# Arabidopsis thaliana T12C14_70 (Heme binding protein)

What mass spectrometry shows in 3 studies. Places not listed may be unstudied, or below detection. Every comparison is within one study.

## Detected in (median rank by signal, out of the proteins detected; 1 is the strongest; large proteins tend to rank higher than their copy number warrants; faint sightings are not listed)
• seed [no. 3500 of 7800 (1 study)]
• whole plant [no. 5900 of 10000 (1 study)]

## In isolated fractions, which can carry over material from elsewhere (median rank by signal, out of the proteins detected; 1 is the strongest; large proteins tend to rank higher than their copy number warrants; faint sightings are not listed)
• seed, monosomes [no. 1100 of 6300 (1 study)]

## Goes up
• Cvi-0 vs Col-0, imbibed seeds, monosomal fraction [seeds of Arabidopsis thaliana accession Cvi-0 vs seeds of Arabidopsis thaliana accession Col-0]: 3.1× (n=3)